SLC25A33 Solute carrier family 25 member 33 in Homo sapiens

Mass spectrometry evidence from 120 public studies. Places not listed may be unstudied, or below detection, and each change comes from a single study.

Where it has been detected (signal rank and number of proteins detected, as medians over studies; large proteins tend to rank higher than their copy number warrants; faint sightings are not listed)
- temporal cortex; #1900 of 4300 (1 study)
- LNCaP cells; #2400 of 6300 (2 studies, 1900 to 2900)
- IMR-90 cells; #2600 of 7500 (1 study)
- Flp-In T-REx 293 cells; #3000 of 8300 (1 study)
- NIH:OVCAR-3 cells; #2500 of 4900 (1 study)
- CD4+ T cells; #3200 of 7700 (2 studies, 1900 to 4500)
- OV231 cells; #3200 of 7200 (1 study)
- ES-2 cells; #2600 of 4800 (1 study)
- glioma stem cells; #3200 of 7000 (1 study)
- KURAMOCHI cells; #2700 of 5100 (1 study)
- WaGa cells (Homo sapiens with Merkel cell polyomavirus); #2400 of 4000 (1 study)
- KM12 cells; #3200 of 6700 (1 study)
- prostate cancer cells; #3900 of 9600 (1 study)
- OVSAHO cells; #2800 of 5000 (1 study)
- substantia nigra; #3000 of 5200 (1 study)
- iPSC-derived neurons; #3600 of 7600 (2 studies, 2100 to 5200)
- midbrain organoids; #3400 of 6300 (1 study)
- Huh7 cells; #3700 of 7300 (2 studies, 3100 to 4200)
- MEG-01 cells; #3700 of 7300 (2 studies, 3400 to 4000)
- HEK293 cells; #3700 of 7300 (9 studies, middle half 3700 to 4200)
- MIA PaCa-2 cells; #3900 of 7700 (2 studies, 3500 to 4300)
- K562 cells; #3700 of 6600 (6 studies, 3400 to 5400)
- KM12SM cells; #3800 of 6700 (1 study)
- H1299 cells; #4000 of 7500 (2 studies, 3800 to 4300)
- HT-29 cells; #4000 of 7500 (1 study)
- HAP1 cells; #4000 of 7100 (6 studies, 2100 to 4900)
- HCT116 cells; #4000 of 7200 (3 studies, 3900 to 5900)
- HEK293T cells; #4200 of 7800 (5 studies, 2900 to 6000)
- A2780 cells; #4100 of 7300 (3 studies, 2100 to 5000)
- fibroblasts; #4200 of 7600 (1 study)
- IGROV1 cells; #3500 of 5200 (1 study)
- RKO cells; #4100 of 7300 (1 study)
- induced neurons; #4600 of 8700 (2 studies, 4000 to 5100)
- T-REx-293 cells; #4700 of 8900 (1 study)
- MFM223 and MDA-MB-231 cells; #4100 of 6900 (1 study)
- HEL cells; #3700 of 5500 (1 study)
- T47D cells; #3900 of 5900 (1 study)
- SUM159PT cells; #3800 of 5500 (1 study)
- Merkel cell carcinoma xenograft tumor (Homo sapiens with Mus musculus); #5400 of 11000 (1 study)
- induced pluripotent stem cells; #4900 of 8100 (3 studies, 3600 to 6600)
- SW480 cells; #4800 of 7400 (2 studies, 4300 to 5200)
- SW620 cells; #4600 of 6800 (3 studies, 4200 to 5500)
- KM12C cells; #4600 of 6800 (1 study)
- JHOC-5 cells; #4700 of 6900 (2 studies, 3300 to 6000)
- BT-20 cells; #5100 of 8100 (1 study)
- HMy2.C1R cells; #5000 of 7700 (1 study)
- SaOS-2 cells; #4800 of 7000 (1 study)
- LPS141 cells; #5200 of 8200 (1 study)
- HepG2 cells; #5200 of 8200 (5 studies, 3000 to 5400)
- BE(2)-C cells; #5000 of 7400 (1 study)
- Jurkat cells; #5200 of 7900 (4 studies, 4200 to 5600)
- OVCAR-3 cells; #5000 of 7300 (1 study)
- OV81.2 cells; #5000 of 7200 (1 study)
- HEK293 Flp-In cells; #5400 of 8400 (1 study)
- Panc-1 cells; #5400 of 8400 (3 studies, 3100 to 5800)
- MEL202 R625G-DEG cells; #5300 of 7900 (1 study)
- SK-MEL-2 cells; #5400 of 8000 (1 study)
- NCI-H1975 cells; #5300 of 7900 (1 study)
- 293T cells; #5200 of 7600 (1 study)
- BLM cells; #5300 of 7700 (1 study)
- cultured cancer cells; #5500 of 8300 (1 study)
- D283 Med cells; #5900 of 9600 (1 study)
- HT-1080 cells; #5900 of 8900 (1 study)
- A375 cells; #6100 of 9000 (1 study)
- embryoid bodies; #6400 of 9500 (1 study)

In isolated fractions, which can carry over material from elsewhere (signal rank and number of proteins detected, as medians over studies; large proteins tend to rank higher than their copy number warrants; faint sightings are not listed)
- HEK293T cells, mitochondria; #670 of 2700 (1 study)
- HEK293 cells, polysome fractions 9-10; #840 of 2900 (1 study)

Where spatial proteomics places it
- mitochondrion; NCI-H1568 cells, NCI-H2009 cells, NCI-H727 cells, Flp-In 293 cells, iNeurons

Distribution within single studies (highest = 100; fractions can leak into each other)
- BT-549 cells 100, HCC70 cells 62, HCC1187 cells 55, HCC1954 cells 53, down to LCC2 cells 38
- A2780 cells 100, NIH:OVCAR-3 cells 83, ES-2 cells 72, KURAMOCHI cells 67, down to CaOV3 cells 26
- fractions of MDA-MB-231 cells: motile vesicles 100, blebbisomes 57, large extracellular vesicles 42, small extracellular vesicles 1

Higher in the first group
- human 22Rv1 prostate cancer cells vs human RWPE-1 benign prostate epithelial cells | 22Rv1 prostate cancer cells vs benign RWPE-1 cells, both in MEM | 3.4-fold (n=3)
- primary B cells isolated from human peripheral blood and cultured | EBV infection (2 days) vs uninfected | 3-fold (n=3)
- primary B cells isolated from human peripheral blood and cultured | EBV infection (4 days) vs uninfected | 2.2-fold (n=3)
- primary B cells isolated from human peripheral blood and cultured | EBV infection (7 days) vs uninfected | 1.6-fold (n=3)
- cultured human cells (FamC set) | Torin plus ATR inhibitor vs Torin alone | 1.6-fold (n=4)
- human HEK293 Flp-In T-REx cells | ATP5MG-tFT expression vs no fusion protein | quantified only in ATP5MG-tFT (n=4)
- human HEK293 cells | MFN2-FLAG re-expression vs MFN2 knockout | 1.7-fold (n=5)
- mitoplasts from human HEK293 cells | ATPAF1, ATPAF2 and FMC1 triple knockout vs wild type | 1.5-fold (n=2)
- human HEK293T cells | chronic heat stress 39 °C for 1 day vs 37 °C, wild type | 3.4-fold (n=3)
- human HEK293T cells | chronic heat stress 39 °C for 4 days vs 37 °C, wild type | 3.3-fold (n=3)
- human HepG2 hepatoma cells | acetaminophen vs DMSO vehicle | 1.9-fold (n=3)
- human HMC3 microglial cells | Torin2 (24 h) vs DMSO | 2.2-fold (n=3)
- human HT-1080 cells | NCGC-6782 (1 µM, 24 h) vs DMSO | 2.4-fold (n=4)
- human hiPSC-derived Ngn2-induced neurons vs human hiPSCs | Ngn2-induced neurons (18 days) vs hiPSCs | 2.2-fold (n=2)
- H9 human embryonic stem cells differentiating into induced neurons by NGN2 induction | day 4 vs day 0 of neuronal differentiation | 1.3-fold (n=2)
- H9 human embryonic stem cells differentiating into induced neurons by NGN2 induction | day 6 vs day 0 of neuronal differentiation | 1.8-fold (n=2)
- H9 human embryonic stem cells differentiating into induced neurons by NGN2 induction | day 8 vs day 0 of neuronal differentiation | 1.7-fold (n=2)
- H9 human embryonic stem cells differentiating into induced neurons by NGN2 induction | day 10 vs day 0 of neuronal differentiation | 1.8-fold (n=2)
- H9 human embryonic stem cells differentiating into induced neurons by NGN2 induction | day 12 vs day 0 of neuronal differentiation | 1.3-fold (n=2)
- human Ff-I01 iPSCs differentiated into hepatocyte-like cells in 2D culture | day 7 of differentiation vs day 0 iPSCs | 2.6-fold (n=3)
- human Ff-I01 iPSCs differentiated into hepatocyte-like cells in 2D culture | day 13 of differentiation vs day 0 iPSCs | 1.6-fold (n=3)
- human Ff-I01 iPSCs differentiated into hepatocyte-like cells in 2D culture | day 17 of differentiation vs day 0 iPSCs | 4.6-fold (n=2)
- human Ff-I01 iPSCs differentiated into hepatocyte-like cells in 2D culture | day 21 of differentiation vs day 0 iPSCs | 4-fold (n=3)
- human LNCaP prostate cancer cells vs human RWPE-1 benign prostate epithelial cells | LNCaP prostate cancer cells vs benign RWPE-1 cells, both in MEM | 6-fold (n=3)
- IL-2 expanded human MAIT cells isolated from blood and cultured | stimulation (anti-CD3/CD28, IL-12, IL-18, 18 h) vs IL-2 only | 2.1-fold (n=4)
- human MDA-MB-231 triple-negative breast cancer cells | TR-57 (150 nM, 48 h) vs DMSO vehicle | 2.9-fold (n=11)
- in vitro differentiated human SGBS adipocytes | rosiglitazone vs DMSO (4 days) | 2.7-fold (n=4)
- in vitro differentiated human SGBS adipocytes | 10 µM TCBPS vs DMSO (4 days) | 2-fold (n=4)
- in vitro differentiated human SGBS adipocytes | rosiglitazone vs DMSO (8 days) | 2.7-fold (n=3)
- in vitro differentiated human SGBS adipocytes | 10 µM TCBPS vs DMSO (8 days) | 2.2-fold (n=4)
- human U251 glioblastoma cells under continuous temozolomide treatment | temozolomide for 21 days vs untreated | 1.7-fold (n=5)

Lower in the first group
- human Calu-3 cells | SARS-CoV-2 infection (24 h) vs mock | 1.8-fold (n=3)
- patient-derived GNS166 glioma stem cells cultured as adherent neural stem cell cultures | 5 µM FRB44 vs untreated | 1.8-fold (n=4)
- human HEK293 cells | MFN2 knockout vs wild type | 1.8-fold (n=5)
- human HEK cells with inducible His-tagged AFG3L2 | doxycycline-induced wild-type AFG3L2 vs uninduced (DMSO) | 3.4-fold (n=5)
- human HEK293T cells | chronic heat stress 39 °C for 1 day vs 37 °C, Hsp90β knockout | 1.6-fold (n=3)
- human HT-1080 fibrosarcoma cells | elesclomol with CuCl2 vs vehicle (DMSO) | 1.3-fold (n=3)
- human HT-29 colorectal adenocarcinoma cells | 25 µM mitragynine (24 h) vs DMSO vehicle | quantified only in vehicle control (n=5)
- NP-40-insoluble fraction of human IMR90 lung fibroblasts | replicative senescent vs proliferative, both ATP-supplemented | 1.9-fold (n=4)
- proliferative early-passage human IMR90 lung fibroblasts | serum starvation (0.01% FBS, 1 day) vs complete medium | quantified only in untreated (n=3)
- induced hepatocytes differentiated from human iPSCs in culture vs human induced pluripotent stem cells | induced hepatocytes vs iPSCs, both control | 1.6-fold (n=5)
- human iPSC-derived (KOLF2.1J) neurons differentiated for 21 days | HSV-1 (MOI 1, 5 days) vs mock infection | 2.2-fold (n=3)
- human K029A melanoma cells | chronic BRAF-inhibitor resistant vs parental, both DMSO-treated | 1.6-fold (n=3)
- human KM-12 colorectal cancer cells | 100 nM CG-428 (2 h) vs DMSO | 1.5-fold (n=3)
- human MCF7 breast cancer cells | long-term estrogen-deprived (LTED) cells in their own estrogen-free medium vs parental cells in normal medium | quantified only in parental (n=3)
- PMA-differentiated human THP-1 macrophages | MVA infection (12 h) vs mock-infected (12 h) | 1.5-fold (n=2)
- PMA-differentiated human THP-1 macrophages | MVA infection with cytosine arabinoside (12 h) vs mock-infected (12 h) | 1.7-fold (n=2)

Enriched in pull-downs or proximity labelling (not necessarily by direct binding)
- streptavidin pull-downs of mitochondrial fractions from human cultured cells expressing TurboID (BF) fusions | NDUFA9 pull-down vs mitochondrial-targeted control, empty vector, DMSO | 2.2-fold (n=3)
- anti-Strep pull-downs from human HEK293 Flp-In T-REx cells inducibly expressing SH-tagged bait | SH-SZT2 pull-down (starved) vs SH-GFP pull-down | quantified only in SZT2 starved (n=6)
- anti-FLAG pull-downs from human Flp-In T-REx HEK293 cells inducibly expressing V5-FLAG-tagged GCase or empty vector | wild-type GCase pull-down vs empty vector control | 7.3-fold (n=2)
- anti-FLAG pull-downs from human Flp-In T-REx HEK293 cells inducibly expressing V5-FLAG-tagged GCase or empty vector | E326K GCase pull-down vs empty vector control | 5.8-fold (n=2)
- anti-FLAG pull-downs from human Flp-In T-REx HEK293 cells inducibly expressing V5-FLAG-tagged GCase or empty vector | L444P GCase pull-down vs empty vector control | 4.8-fold (n=2)
- anti-His pull-downs from human HEK293T Flp-In T-REx cells after DSP cross-linking and digitonin lysis | AFG3L2 E408Q-His pull-down vs cells without His-tagged bait | 6-fold (n=4)
- anti-FLAG pull-downs from human Huh7 cells expressing FLAG-tagged dengue virus envelope protein | wild-type envelope pull-down vs control pull-down | quantified only in Huh7 WT E (n=3)
- anti-FLAG pull-downs from human Huh7 cells expressing FLAG-tagged dengue virus envelope protein | E273T envelope pull-down vs control pull-down | quantified only in Huh7 E273T (n=3)

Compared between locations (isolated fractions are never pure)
- Homo sapiens | KURAMOCHI vs CAOV3 cells | 2.5-fold higher (n=6)
- extracellular vesicles from human MDA-MB-231 breast cancer cells | MoVes vs small EVs | 210-fold higher (n=3)